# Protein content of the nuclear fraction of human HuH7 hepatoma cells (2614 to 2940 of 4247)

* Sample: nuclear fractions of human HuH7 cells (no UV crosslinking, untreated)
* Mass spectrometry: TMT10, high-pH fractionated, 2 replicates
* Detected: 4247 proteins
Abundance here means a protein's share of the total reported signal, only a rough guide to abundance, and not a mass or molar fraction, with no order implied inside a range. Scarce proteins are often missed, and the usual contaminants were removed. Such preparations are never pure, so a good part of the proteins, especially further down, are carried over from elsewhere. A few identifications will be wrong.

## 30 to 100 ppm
A0A087WUZ6 (InaD-like protein); AAK1 (AP2-associated protein kinase 1); ABCA13 (ATP-binding cassette sub-family A member 13): usual location: cytoplasmic vesicle membrane; ABCC1 (Multidrug resistance-associated protein 1): usual location: cell membrane and basolateral cell membrane; ABCD1 (ATP-binding cassette sub-family D member 1): usual location: peroxisome and mitochondrion; ABHD12 (Lysophosphatidylserine lipase ABHD12): usual location: endoplasmic reticulum; ACAA2 (3-ketoacyl-CoA thiolase, mitochondrial); ACBD3 (Golgi resident protein GCP60): usual location: Golgi and mitochondrion; ACD (Adrenocortical dysplasia protein homolog): usual location: nucleus and chromosome; ADAM10 (Disintegrin and metalloproteinase domain-containing protein 10): usual location: cell membrane and Golgi; ADAM9 (Disintegrin and metalloproteinase domain-containing protein 9): usual location: cell membrane and secreted; AFF3 (AF4/FMR2 family member 3): usual location: nucleus; AFG2A (ATPase family gene 2 protein homolog A): usual location: cytoplasm and mitochondrion; AKAP13 (A-kinase anchor protein 13): usual location: cytoplasm and cytosol; AP1M1 (AP-1 complex subunit mu-1): usual location: Golgi and cytoplasmic vesicle; AP3D1 (AP-3 complex subunit delta-1): usual location: cytoplasm and Golgi; ARHGAP17 (Rho GTPase-activating protein 17): usual location: membrane and cytoplasm; ARHGEF7 (Rho guanine nucleotide exchange factor 7); ASH1L (Histone-lysine N-methyltransferase ASH1L): usual location: nucleus and cell junction; ASXL1 (Polycomb group protein ASXL1): usual location: nucleus; ATXN7L2 (Ataxin-7-like protein 2); B3GALT6 (Beta-1,3-galactosyltransferase 6): usual location: Golgi; B3GAT3 (Beta-1,3-glucuronyltransferase 3 (Glucuronosyltransferase I), isoform CRA_a); BAHD1 (Bromo adjacent homology domain-containing 1 protein): usual location: nucleus and chromosome; BUD23 (18S rRNA (guanine-N(7))-methyltransferase): usual location: nucleus and nucleoplasm; C1GALT1C1 (C1GALT1-specific chaperone 1): usual location: membrane; CALM1 (Calmodulin); CAMK2G (Calcium/calmodulin-dependent protein kinase type II subunit gamma): usual location: sarcoplasmic reticulum membrane.
CAPZA1 (F-actin-capping protein subunit alpha-1): usual location: cytoplasm and cytoskeleton; CBX6 (Chromobox protein homolog 6); CC2D1A (Coiled-coil and C2 domain-containing protein 1A): usual location: cytoplasm and nucleus; CCDC102A (Coiled-coil domain-containing protein 102A); CCDC69 (Coiled-coil domain-containing protein 69): usual location: cytoplasm and cytoskeleton; CCNC (Cyclin-C); CCZ1B (Vacuolar fusion protein CCZ1 homolog B): usual location: lysosome; CD2AP (CD2-associated protein): usual location: cytoplasm and cytoskeleton; CD44 (CD44 antigen); CDC6 (Cell division control protein 6 homolog): usual location: nucleus and cytoplasm; CDCA5 (Sororin); CDK19 (Cyclin-dependent kinase 19): usual location: cytoplasm and perinuclear region; CDK5RAP1 (Mitochondrial tRNA methylthiotransferase CDK5RAP1): usual location: mitochondrion; CDKAL1 (Threonylcarbamoyladenosine tRNA methylthiotransferase): usual location: endoplasmic reticulum; CEBPB (CCAAT/enhancer-binding protein beta): usual location: nucleus and cytoplasm; CENPQ (Centromere protein Q): usual location: nucleus and chromosome; CENPS (Centromere protein S): usual location: nucleus and chromosome; CEP170 (Centrosomal protein of 170 kDa); CHMP2A (Charged multivesicular body protein 2a): usual location: late endosome membrane and nucleus; CHST13 (Carbohydrate sulfotransferase 13): usual location: Golgi; CNN2 (Calponin); CNOT10 (CCR4-NOT transcription complex subunit 10): usual location: cytoplasm and nucleus; CNOT2 (CCR4-NOT transcription complex subunit 2); COPG1 (Coatomer subunit gamma-1): usual location: cytoplasm and Golgi; CPT1A (Carnitine O-palmitoyltransferase 1, liver isoform): usual location: mitochondrion; CREB1 (Cyclic AMP-responsive element-binding protein 1): usual location: nucleus; CSNK1D (Casein kinase I isoform delta); CYCS (Cytochrome c).
CYRIB (CYFIP-related Rac1 interactor B): usual location: membrane and mitochondrion; DAPK2 (Death-associated protein kinase 2); DAPK3 (Death-associated protein kinase 3): usual location: nucleus and pml body; DBR1 (Lariat debranching enzyme): usual location: nucleus; DCAF7 (DDB1- and CUL4-associated factor 7): usual location: cytoplasm and nucleus; DCLRE1A (DNA cross-link repair 1A protein): usual location: nucleus; DCP1A (mRNA-decapping enzyme 1A): usual location: cytoplasm and p-body; DENR (Density-regulated protein): usual location: cytoplasm; DHRS7B (Dehydrogenase/reductase SDR family member 7B); DMD (Dystrophin): usual location: cell membrane and sarcolemma; DNAJC21 (DnaJ homolog subfamily C member 21): usual location: cytoplasm and nucleus; DOCK4 (Dedicator of cytokinesis protein 4); DSN1 (Kinetochore-associated protein DSN1 homolog): usual location: nucleus and chromosome; DTX3L (E3 ubiquitin-protein ligase DTX3L): usual location: cytoplasm and nucleus; DYSF (Dysferlin): usual location: cell membrane and sarcolemma; E4F1 (Transcription factor E4F1); EAPP (E2F-associated phosphoprotein); EDC3 (Enhancer of mRNA-decapping protein 3): usual location: cytoplasm and p-body; EHBP1 (EH domain-binding protein 1): usual location: cytoplasm and membrane; EHHADH (Peroxisomal bifunctional enzyme): usual location: peroxisome; EIF3F (Eukaryotic translation initiation factor 3 subunit F): usual location: cytoplasm; EIF3M (Eukaryotic translation initiation factor 3 subunit M): usual location: cytoplasm; ELAC2 (Zinc phosphodiesterase ELAC protein 2); ELF2 (ETS-related transcription factor Elf-2): usual location: nucleus; EMC6 (ER membrane protein complex subunit 6): usual location: endoplasmic reticulum; EML3 (Echinoderm microtubule associated protein like 3, isoform CRA_e); ENGASE (Cytosolic endo-beta-N-acetylglucosaminidase): usual location: cytoplasm and cytosol; EPM2AIP1 (EPM2A-interacting protein 1): usual location: endoplasmic reticulum.
EXOC6B (Exocyst complex component 6B); EXTL3 (Exostosin-like 3): usual location: endoplasmic reticulum and Golgi; EZH1 (Histone-lysine N-methyltransferase EZH1); FADS2 (Acyl-CoA 6-desaturase): usual location: endoplasmic reticulum; FAM20B (Glycosaminoglycan xylosylkinase): usual location: Golgi; FAM83D (Chromosome 20 open reading frame 129); FAM98A (Protein FAM98A); FBLL1 (RNA 2'-O-methyltransferase FBLL1): usual location: nucleus and nucleolus; FERMT2 (Fermitin family homolog 2): usual location: cytoplasm and cell cortex; FGD4 (FYVE, RhoGEF and PH domain-containing protein 4); FKBP5 (Peptidyl-prolyl cis-trans isomerase FKBP5): usual location: cytoplasm and nucleus; GABPB1 (GA-binding protein subunit beta-1): usual location: nucleus; GAK (Cyclin-G-associated kinase): usual location: cytoplasm and perinuclear region; GAR1 (H/ACA ribonucleoprotein complex subunit 1): usual location: nucleus and nucleolus; GCFC2 (Intron Large complex component GCFC2): usual location: nucleus and nucleoplasm; GJB1 (Gap junction beta-1 protein): usual location: cell membrane and cell junction; GK (Glycerol kinase): usual location: mitochondrion and nucleus; GLCE (D-glucuronyl C5-epimerase); GMEB1 (Glucocorticoid modulatory element-binding protein 1): usual location: nucleus and cytoplasm; GNB2 (Guanine nucleotide-binding protein G(I)/G(S)/G(T) subunit beta-2): usual location: cytoplasm and perinuclear region; GPAA1 (GPI-anchor transamidase component GPAA1): usual location: endoplasmic reticulum; GPS1 (COP9 signalosome complex subunit 1); GSE1 (Genetic suppressor element 1); GTSE1 (G2 and S phase-expressed protein 1): usual location: cytoplasm and cytoskeleton; H2AC21 (Histone H2A type 2-B): usual location: nucleus and chromosome; H2BC26 (Histone H2B type 3-B): usual location: nucleus and chromosome; HAUS3 (HAUS augmin-like complex subunit 3): usual location: cytoplasm and cytoskeleton; hCG_2043426 (HCG2043426, isoform CRA_b).
HDAC6 (Protein deacetylase HDAC6): usual location: cytoplasm and cytoskeleton; HEATR5A (HEAT repeat-containing protein 5A); HEG1 (Protein HEG homolog 1): usual location: cell membrane and cell junction; HELZ (Probable helicase with zinc finger domain); HIVEP1 (Zinc finger protein 40): usual location: nucleus and cytoplasm; HJURP (Holliday junction recognition protein); HMG20B (SWI/SNF-related matrix-associated actin-dependent regulator of chromatin subfamily E member 1-related): usual location: nucleus and chromosome; HPF1 (Histone PARylation factor 1): usual location: chromosome and nucleus; IDH3A (Isocitrate dehydrogenase); INO80B (INO80 complex subunit B): usual location: nucleus and nucleolus; IRF2 (Interferon regulatory factor 2): usual location: nucleus; JARID2 (Protein Jumonji): usual location: nucleus; KAT6B (Histone acetyltransferase KAT6B): usual location: nucleus; KCTD3 (BTB/POZ domain-containing protein KCTD3): usual location: cell membrane; KLHL15 (Kelch-like protein 15): usual location: nucleus; LCORL (Ligand-dependent nuclear receptor corepressor-like protein): usual location: nucleus; LPGAT1 (Acyl-CoA:lysophosphatidylglycerol acyltransferase 1): usual location: endoplasmic reticulum; LPP (Lipoma-preferred partner); LRCH1 (Leucine-rich repeat and calponin homology domain-containing protein 1): usual location: cytoplasm; LRRC1 (Leucine-rich repeat-containing protein 1): usual location: cytoplasm and membrane; LSM6 (U6 snRNA-associated Sm-like protein LSm6): usual location: cytoplasm and nucleus; MAFG (Transcription factor MafG): usual location: nucleus; MAN1A2 (Mannosyl-oligosaccharide 1,2-alpha-mannosidase IB): usual location: Golgi; MAOB (Amine oxidase [flavin-containing] B): usual location: mitochondrion; MAP2 (Microtubule-associated protein 2): usual location: cytoplasm and cytoskeleton; MAP3K20 (Mitogen-activated protein kinase kinase kinase 20): usual location: cytoplasm and nucleus; MAP4K3 (Mitogen-activated protein kinase kinase kinase kinase 3); MAPK1 (Mitogen-activated protein kinase 1): usual location: cytoplasm and cytoskeleton.
MAPRE2 (Microtubule-associated protein RP/EB family member 2): usual location: cytoplasm and cytoskeleton; MARCKS (Myristoylated alanine-rich C-kinase substrate); MARK3 (MAP/microtubule affinity-regulating kinase 3): usual location: cell membrane and cell projection; MBD2 (Methyl-CpG-binding domain protein 2): usual location: nucleus and chromosome; MBTPS1 (Membrane-bound transcription factor site-1 protease): usual location: endoplasmic reticulum and Golgi; MCCC1 (Methylcrotonoyl-CoA carboxylase subunit alpha, mitochondrial); MCM8 (DNA helicase MCM8): usual location: nucleus and chromosome; MED22 (Mediator of RNA polymerase II transcription subunit 22); MED6 (Mediator of RNA polymerase II transcription subunit 6); METTL3 (N(6)-adenosine-methyltransferase catalytic subunit METTL3): usual location: nucleus and cytoplasm; MFSD10 (Major facilitator superfamily domain-containing protein 10): usual location: nucleus and cell membrane; MGAT2 (Alpha-1,6-mannosyl-glycoprotein 2-beta-N-acetylglucosaminyltransferase): usual location: Golgi; MGAT4B (Alpha-1,3-mannosyl-glycoprotein 4-beta-N-acetylglucosaminyltransferase B): usual location: Golgi; MGME1 (Mitochondrial genome maintenance exonuclease 1): usual location: mitochondrion; MIER1 (Mesoderm induction early response protein 1): usual location: nucleus and cytoplasm; MIS12 (Protein MIS12 homolog): usual location: chromosome and centromere; MPG (DNA-3-methyladenine glycosylase): usual location: cytoplasm and mitochondrion; MPP1 (55 kDa erythrocyte membrane protein): usual location: cell membrane and cell projection; MPP2 (MAGUK p55 subfamily member 2); MRFAP1 (MORF4 family-associated protein 1): usual location: nucleus and cytoplasm; MRPL15 (Large ribosomal subunit protein uL15m): usual location: mitochondrion; MRPL22 (39S ribosomal protein L22, mitochondrial); MRPL24 (Large ribosomal subunit protein uL24m): usual location: mitochondrion; MRPL3 (39S ribosomal protein L3, mitochondrial); MRPS22 (28S ribosomal protein S22, mitochondrial); MRPS26 (Small ribosomal subunit protein mS26): usual location: mitochondrion; MVK (Mevalonate kinase); MYORG (Myogenesis-regulating glycosidase): usual location: nucleus and endoplasmic reticulum.
NAA25 (N-alpha-acetyltransferase 25, NatB auxiliary subunit): usual location: cytoplasm; NAA50 (N-alpha-acetyltransferase 50); NCLN (BOS complex subunit NCLN): usual location: endoplasmic reticulum; NDUFA13 (NADH dehydrogenase [ubiquinone] 1 alpha subcomplex subunit 13); NDUFB11 (NADH dehydrogenase [ubiquinone] 1 beta subcomplex subunit 11, mitochondrial): usual location: mitochondrion; NDUFB5 (NADH dehydrogenase [ubiquinone] 1 beta subcomplex subunit 5, mitochondrial); NDUFS7 (NADH dehydrogenase [ubiquinone] iron-sulfur protein 7, mitochondrial); NID1 (Nidogen-1): usual location: secreted and extracellular space; NKAP (NF-kappa-B-activating protein): usual location: nucleus; NOL4L (Nucleolar protein 4-like); NOSTRIN (Nostrin): usual location: cell membrane and cytoplasmic vesicle; NPM3 (Nucleoplasmin-3): usual location: nucleus and nucleolus; NR1H4 (Bile acid receptor): usual location: nucleus; NRIP1 (Nuclear receptor-interacting protein 1): usual location: nucleus; NRM (Nurim): usual location: nucleus; NUDT16L1 (Tudor-interacting repair regulator protein): usual location: nucleus; OBI1 (ORC ubiquitin ligase 1): usual location: chromosome; OBSL1 (Obscurin-like protein 1); OSBPL3 (Oxysterol-binding protein-related protein 3): usual location: endoplasmic reticulum and cytoplasm; OSBPL9 (Oxysterol-binding protein-related protein 9): usual location: late endosome membrane and Golgi; PACS1 (Phosphofurin acidic cluster sorting protein 1): usual location: Golgi; PAG1 (Phosphoprotein associated with glycosphingolipid-enriched microdomains 1): usual location: cell membrane; PAIP1 (Polyadenylate-binding protein-interacting protein 1): usual location: cytoplasm; PALMD (Palmdelphin): usual location: cytoplasm and cell projection; PARL (Presenilin-associated rhomboid-like protein, mitochondrial): usual location: mitochondrion and nucleus; PARP12 (Protein mono-ADP-ribosyltransferase PARP12): usual location: nucleus and Golgi; PCBP4 (Poly(rC)-binding protein 4): usual location: cytoplasm; PDCD7 (Programmed cell death protein 7): usual location: nucleus.
PHLDB1 (Pleckstrin homology-like domain family B member 1); PIGG (GPI ethanolamine phosphate transferase 2, catalytic subunit): usual location: endoplasmic reticulum; PIGS (GPI-anchor transamidase component PIGS): usual location: endoplasmic reticulum; PIGT (GPI-anchor transamidase component PIGT): usual location: endoplasmic reticulum; PLXNB2 (Plexin-B2): usual location: cell membrane; POC1A (POC1 centriolar protein homolog A): usual location: cytoplasm and cytoskeleton; POLR1D (DNA-directed RNA polymerases I and III subunit RPAC2); POLR2G (DNA-directed RNA polymerase II subunit RPB7): usual location: nucleus; POLR3D (DNA-directed RNA polymerase III subunit RPC4): usual location: nucleus; POP5 (Ribonuclease P/MRP protein subunit POP5): usual location: nucleus and nucleolus; POT1 (Protection of telomeres protein 1); PPP1R12C (Protein phosphatase 1 regulatory subunit 12C): usual location: cytoplasm and cytoskeleton; PPP2R2A (Serine/threonine-protein phosphatase 2A 55 kDa regulatory subunit B alpha isoform); PRKACA (cAMP-dependent protein kinase catalytic subunit alpha): usual location: cytoplasm and cell membrane; PRPF40B (PRP40 pre-mRNA processing factor 40 homolog B (Yeast), isoform CRA_a); PSMA6 (Proteasome subunit alpha type); PSMB2 (Proteasome subunit beta type-2): usual location: cytoplasm and nucleus; PSMB6 (Proteasome subunit beta type-6): usual location: cytoplasm and nucleus; PTPN2 (Tyrosine-protein phosphatase non-receptor type); PUM2 (Pumilio homolog 2); QKI (KH domain-containing RNA-binding protein QKI): usual location: nucleus and cytoplasm; RAB10 (Ras-related protein Rab-10): usual location: cytoplasmic vesicle membrane and Golgi; RAB11A (Ras-related protein Rab-11A); RAB5IF (GEL complex subunit OPTI): usual location: endoplasmic reticulum and mitochondrion; RAB8B (Ras-related protein Rab-8B): usual location: cell membrane and cytoplasmic vesicle; RAD54B (DNA repair and recombination protein RAD54B): usual location: nucleus; RADX (RPA-related protein RADX): usual location: chromosome; RALB (Ras-related protein Ral-B): usual location: cell membrane and midbody.
RALBP1 (RalA-binding protein 1): usual location: cell membrane and cytoplasm; RALGAPA1 (Ral GTPase-activating protein subunit alpha-1): usual location: cytoplasm and nucleus; RELA (RELA protein); RHPN2 (Rhophilin-2): usual location: cytoplasm and perinuclear region; RING1 (E3 ubiquitin-protein ligase RING1): usual location: nucleus; RNH1 (Ribonuclease inhibitor): usual location: cytoplasm and nucleus; RPP14 (Ribonuclease P protein subunit p14): usual location: nucleus and nucleolus; RPS19 (Small ribosomal subunit protein eS19): usual location: cytoplasm and nucleus; RPS29 (Small ribosomal subunit protein uS14): usual location: cytoplasm and cytosol; RPS6KA4 (Ribosomal protein S6 kinase); RYBP (RING1 and YY1-binding protein): usual location: nucleus and cytoplasm; S100A13 (Protein S100-A13): usual location: cytoplasm and secreted; SAP30 (Histone deacetylase complex subunit SAP30): usual location: nucleus; SARAF (Store-operated calcium entry-associated regulatory factor); SARS1 (Serine--tRNA ligase, cytoplasmic): usual location: cytoplasm and nucleus; SCAI (Protein SCAI): usual location: membrane and nucleus; SCCPDH (Saccharopine dehydrogenase-like oxidoreductase); SCYL2 (SCY1-like protein 2); SENP5 (Sentrin-specific protease 5): usual location: nucleus and nucleolus; SETD1B (Histone-lysine N-methyltransferase SETD1B); SKI (Ski oncogene): usual location: nucleus; SKIL (Ski-like protein); SLC16A1 (Monocarboxylate transporter 1): usual location: cell membrane and basolateral cell membrane; SLC19A1 (Reduced folate transporter): usual location: cell membrane and apical cell membrane; SLC25A22 (Mitochondrial glutamate carrier 1); SLC25A6 (ADP/ATP translocase 3): usual location: mitochondrion and membrane; SLC27A4 (Long-chain fatty acid transport protein 4): usual location: endoplasmic reticulum; SLC2A1 (Solute carrier family 2, facilitated glucose transporter member 1): usual location: cell membrane and melanosome.
SMAD3 (Mothers against decapentaplegic homolog 3): usual location: cytoplasm and nucleus; SMAD5 (Mothers against decapentaplegic homolog 5): usual location: cytoplasm and nucleus; SMPDL3B (Acid sphingomyelinase-like phosphodiesterase 3b): usual location: secreted and cell membrane; SNRPF (Small nuclear ribonucleoprotein F): usual location: cytoplasm and cytosol; SNX8 (Sorting nexin-8): usual location: early endosome membrane; SP8 (Sp8 transcription factor, isoform CRA_d); SPAG5 (Sperm-associated antigen 5): usual location: cytoplasm and cytoskeleton; SPG7 (Mitochondrial inner membrane m-AAA protease component paraplegin): usual location: mitochondrion; SPOPL (Speckle-type POZ protein-like): usual location: nucleus; SQSTM1 (Sequestosome-1): usual location: cytoplasmic vesicle and autophagosome; SSR4 (Translocon-associated protein subunit delta): usual location: endoplasmic reticulum; STAU2 (Double-stranded RNA-binding protein Staufen homolog 2): usual location: cytoplasm and nucleus; STRN3 (Striatin-3): usual location: cytoplasm and membrane; STX18 (Syntaxin-18); SUCLG1 (Succinate--CoA ligase [ADP/GDP-forming] subunit alpha, mitochondrial): usual location: mitochondrion; SUMO2 (Small ubiquitin-related modifier 2): usual location: nucleus and pml body; SUPT20H (Transcription factor SPT20 homolog); SUPT3H (Transcription initiation protein SPT3 homolog): usual location: nucleus; SVIL (Supervillin): usual location: cell membrane and cytoplasm; SYNPO (Synaptopodin): usual location: cytoplasm and cytoskeleton; TADA2A (Transcriptional adapter 2-alpha); TAF7 (Transcription initiation factor TFIID subunit 7): usual location: nucleus; TFAP4 (Transcription factor AP-4): usual location: nucleus; THBS1 (Thrombospondin-1): usual location: secreted and cell surface; TINF2 (TERF1-interacting nuclear factor 2): usual location: nucleus and chromosome; TM7SF2 (Delta(14)-sterol reductase); TM9SF2 (Transmembrane 9 superfamily member 2): usual location: endosome membrane and Golgi; TMA7 (Translation machinery-associated protein 7).
TMED9 (Transmembrane emp24 domain-containing protein 9): usual location: endoplasmic reticulum and Golgi; TMEM126A (Transmembrane protein 126A); TOPORS (E3 ubiquitin-protein ligase Topors): usual location: nucleus and pml body; TTC17 (Tetratricopeptide repeat protein 17): usual location: cytoplasm and cell membrane; TTK (Dual specificity protein kinase TTK); TULP3 (Tubby-like protein); UBE2E1 (Ubiquitin-conjugating enzyme E2 E1); UBE3B (Ubiquitin-protein ligase E3B): usual location: postsynaptic density; UBE4B (Ubiquitin conjugation factor E4 B): usual location: cytoplasm and nucleus; UGDH (UDP-glucose 6-dehydrogenase); UNG (Uracil-DNA glycosylase): usual location: mitochondrion and nucleus; USF1 (Upstream stimulatory factor 1); USF2 (Upstream stimulatory factor 2); USO1 (General vesicular transport factor p115): usual location: cytoplasm and cytosol; VPS16 (Vacuolar protein sorting-associated protein 16 homolog): usual location: late endosome membrane and lysosome; VPS29 (Vacuolar protein sorting-associated protein 29); VRK3 (Serine/threonine-protein kinase VRK3): usual location: nucleus and cytoplasm; WASF1 (Actin-binding protein WASF1): usual location: cytoplasm and cytoskeleton; WNK1 (Serine/threonine-protein kinase WNK1); WRAP53 (Telomerase Cajal body protein 1): usual location: nucleus and cajal body; YWHAB (14-3-3 protein beta/alpha): usual location: cytoplasm and melanosome; ZBED5 (Zinc finger BED domain-containing protein 5); ZBTB14 (Zinc finger and BTB domain-containing protein 14): usual location: nucleus; ZBTB21 (Zinc finger and BTB domain-containing protein 21): usual location: nucleus; ZBTB39 (Zinc finger and BTB domain-containing protein 39): usual location: nucleus; ZC3H7B (Zinc finger CCCH domain-containing protein 7B): usual location: nucleus; ZDHHC17 (Palmitoyltransferase ZDHHC17): usual location: Golgi and cytoplasmic vesicle membrane; ZHX3 (Zinc fingers and homeoboxes protein 3): usual location: nucleus.
ZKSCAN8 (Zinc finger protein with KRAB and SCAN domains 8): usual location: nucleus; ZMIZ1 (Zinc finger MIZ domain-containing protein 1); ZMYM5 (Zinc finger MYM-type protein 5); ZNF174 (Zinc finger protein 174): usual location: nucleus; ZNF202 (Zinc finger protein 202): usual location: nucleus; ZNF24 (Zinc finger protein 24): usual location: nucleus; ZNF286A (Zinc finger protein 286A): usual location: nucleus; ZNF316 (Zinc finger protein 316): usual location: nucleus; ZNF317 (Zinc finger protein 317): usual location: nucleus; ZNF335 (Zinc finger protein 335): usual location: nucleus; ZNF468 (Zinc finger protein 468): usual location: nucleus; ZNF587 (Zinc finger protein 587); ZNF608 (Zinc finger protein 608); ZNF624 (Zinc finger protein 624): usual location: nucleus; ZNF629 (Zinc finger protein 629): usual location: nucleus; ZNF680 (Zinc finger protein 680): usual location: nucleus; ZNF737 (Zinc finger protein 737): usual location: nucleus; ZRANB3 (DNA annealing helicase and endonuclease ZRANB3): usual location: nucleus and chromosome; ZSCAN25 (Zinc finger and SCAN domain-containing protein 25).